Neurospora crassa ras-2, Protein ras-2 [Q01387]

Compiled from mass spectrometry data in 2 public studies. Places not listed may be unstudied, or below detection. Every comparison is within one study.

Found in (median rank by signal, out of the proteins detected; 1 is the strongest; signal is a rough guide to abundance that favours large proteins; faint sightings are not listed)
cultured cells; #1800 of 3600 (1 study)
mycelium; #1900 of 3600 (1 study)
conidia; #2200 of 3600 (1 study)